Pseudomonas aeruginosa PA4886 (Sensor protein)

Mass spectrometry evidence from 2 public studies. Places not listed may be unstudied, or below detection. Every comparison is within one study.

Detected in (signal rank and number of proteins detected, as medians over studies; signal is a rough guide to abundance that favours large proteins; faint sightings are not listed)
- cultured cells (Pseudomonas aeruginosa with Pseudomonas phage WCHPA-P1) — rank 500 of 3400 (1 study)
- cultured cells — rank 1800 of 3300 (1 study)
- cultured cells (Pseudomonas aeruginosa with Pseudomonas phage phiKZ) — rank 1900 of 3300 (1 study)